Plekho1 (Pleckstrin homology domain-containing family O member 1) in Mus musculus [Q9JIY0]

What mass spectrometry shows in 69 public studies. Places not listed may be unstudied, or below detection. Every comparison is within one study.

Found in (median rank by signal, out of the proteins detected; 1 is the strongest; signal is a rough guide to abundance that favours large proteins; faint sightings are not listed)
kidney glomerulus  #1700 of 8800 (1 study)
glomerulus  #2400 of 7400 (2 studies, 1900 to 2900)
microglia  #2300 of 6100 (6 studies, 400 to 4000)
macrophages  #2300 of 5500 (2 studies, 2200 to 2400)
bone marrow-derived macrophages  #2400 of 6200 (8 studies, middle half 1900 to 2500)
BV-2 cells  #2500 of 6200 (3 studies, 930 to 3200)
pelvis  #2500 of 6100 (1 study)
B16-F10 cells  #2800 of 7400 (1 study)
forearm bone  #2700 of 6400 (1 study)
immortalized macrophages  #2300 of 4900 (1 study)
RAW264.7 cells  #2300 of 4500 (2 studies, 1200 to 3400)
Hoxb8-derived macrophages  #2500 of 5100 (2 studies, 2300 to 2800)
glomeruli  #3600 of 9700 (1 study)
MutuDC cells  #3100 of 6400 (1 study)
J774A.1 cells  #3000 of 5900 (1 study)
cultured microglia  #3300 of 7000 (1 study)
brain  #3700 of 8000 (4 studies, 470 to 6600)
lung tumor  #2800 of 4400 (1 study)
BMA3.1A7 cells  #3100 of 5500 (1 study)
femur  #3400 of 6200 (1 study)
calvaria  #3000 of 4600 (1 study)
primary neurons  #4400 of 9200 (1 study)
splenic red pulp macrophages  #3800 of 6400 (1 study)
preosteoclasts  #3500 of 5600 (1 study)
IMG microglial cells  #4300 of 7700 (2 studies, 3500 to 5100)
spleen  #4500 of 8100 (5 studies, 2400 to 5500)
bone marrow inflammatory monocytes  #4100 of 6700 (1 study)
immortalized bone marrow-derived macrophages  #4100 of 6300 (1 study)
cortical neurons  #4900 of 8600 (1 study)
B cells  #4400 of 6800 (2 studies, 4100 to 4600)
spinal cord macrophages  #5000 of 8400 (1 study)
gonadal white adipocytes  #5000 of 7600 (1 study)
lung  #5300 of 8000 (4 studies, 2100 to 6000)

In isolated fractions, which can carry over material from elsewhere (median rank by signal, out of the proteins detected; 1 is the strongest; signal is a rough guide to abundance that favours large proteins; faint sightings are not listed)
splenic dendritic cells, plasma membrane  #340 of 1400 (1 study)

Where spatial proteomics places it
plasma membrane  cortical neurons

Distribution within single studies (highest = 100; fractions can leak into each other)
fractions of 4T1 cells: blebbisomes 100, small extracellular vesicles 67, large extracellular vesicles 9

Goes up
splenic follicular B cells from mice, sorted and activated in culture with anti-IgM and IL-4 for 24 h | Myc knockout vs control | 1.7× (n=3)
B cells purified from lymph nodes of adult C57BL/6 mice | anti-CD40 (40 h) vs naive | 1.8× (n=3)
FACS-sorted blood progenitor cells from mice | GATA-2 -77 enhancer mutant vs wild type | 1.6× (n=3)
cytoplasmic fraction of bone marrow cells from INR leukemic mice co-cultured with bone marrow endothelial cells | Compound 27 Elovl1 inhibitor (5 days) vs vehicle | 2.4× (n=3)
membrane fraction of bone marrow cells from INR leukemic mice co-cultured with bone marrow endothelial cells | Compound 27 Elovl1 inhibitor (7 days) vs vehicle | 1.8× (n=3)
interscapular brown adipose tissue of mice | high-fat diet vs normal chow diet | 1.5× (n=4)
mouse Hepa1-6 hepatoma cells | 6-AN/Cys@ZIF-8 (24 h) vs untreated | 2.1× (n=4)
leukemia stem cell-enriched GFP+Kit+ bone marrow cells from mice transplanted with LSK cells transduced with an oncogene | AML1-ETO-driven vs MLL-AF9-driven leukemia | quantified only in AML1-ETO (n=4)
liver of mice | CDAHFD vs regular chow | 1.9× (n=6)
RAW264.7-Dox-Cas9 mouse macrophage cells with Cas9 induced by doxycycline | Psmb7 knockout vs ROSA control knockout, untreated | 3.1× (n=3)
RAW264.7-Dox-Cas9 mouse macrophage cells with Cas9 induced by doxycycline | Psmb7 knockout vs ROSA control knockout, both stimulated with LPS | 2.2× (n=3)
spleen of C57BL/6J mice | 4 weeks vs 1 week of age | 2.2× (n=10)

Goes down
primary B cells from mouse lymph nodes | activated vs naive | 1.5× (n=3)
B cells purified from lymph nodes of adult C57BL/6 mice | anti-IgM + anti-CD40 (40 h) vs naive | 2.6× (n=3)
membrane fraction of bone marrow cells from INR leukemic mice cultured ex vivo | methyl beta-cyclodextrin (6 h) vs vehicle | 1.8× (n=3)
mouse embryonic fibroblasts and early iPSC colonies during reprogramming with Yamanaka factors | CYLD-deficient vs wild-type, day 3 of reprogramming | 2.1× (n=3)
mouse embryonic fibroblasts and early iPSC colonies during reprogramming with Yamanaka factors | CYLD-deficient vs wild-type, day 4 of reprogramming | 2.2× (n=3)
CD11b-positive microglia isolated from cerebrum of mice | APP NL-G-F knock-in vs wild type, 6 months old | 1.6× (n=3)
CD11b-positive microglia isolated from cerebrum of mice | APP NL-G-F knock-in vs wild type, 12 months old | 2.4× (n=3)
MutuDC dendritic cell line from mouse | bafilomycin A1 vs mock | 1.8× (n=3)

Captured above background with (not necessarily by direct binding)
affinity pull-downs from cultured mouse cells | FUS pull-down vs control pull-down | quantified only in FUS bait (n=4)
nucleic acid affinity pull-downs from lysates of mouse RAW 264.7 macrophages | double-stranded ISD vs single-stranded ISD DNA | 13× (n=4)

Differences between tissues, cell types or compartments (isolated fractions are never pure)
mouse neural stem cells | nucleus vs whole cell input | 2× higher (n=4)
mouse neural stem cells | nucleus vs cytosol | 2× higher (n=4)

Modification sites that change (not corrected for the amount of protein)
S213 phosphorylation (Q9JIY0): mouse NIH3T3 cell clones stably expressing human Erk1 | BVD-523 vs no inhibitor, Erk1 R84S, day 3 | 45× lower (n=3)
T253 phosphorylation (Q9JIY0): cultured hippocampal neurons from mouse embryos (DIV21) | high KCl (56 mM, 5 min) vs low KCl (5.6 mM, 5 min) | 2.5× lower (n=4)